Title: SAM dependent methyltransferase-like protein (BT_3209), Bacteroides thetaiotaomicron

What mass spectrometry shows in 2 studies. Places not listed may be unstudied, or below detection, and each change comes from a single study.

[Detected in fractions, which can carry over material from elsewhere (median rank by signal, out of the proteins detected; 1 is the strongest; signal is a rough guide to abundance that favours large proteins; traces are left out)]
- cultured cells, membranes | no. 800 of 3200 (1 study)

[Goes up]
- Bacteroides thetaiotaomicron VPI-5482 cultures in minimal medium | egg-white protein vs glucose as sole carbon source | quantified only in Egg white (n=3)
- Bacteroides thetaiotaomicron VPI-5482 cultures in minimal medium | mucin vs glucose as sole carbon source | quantified only in Mucin (n=3)
- Bacteroides thetaiotaomicron VPI-5482 cultures in minimal medium | soy protein vs glucose as sole carbon source | quantified only in Soy protein (n=3)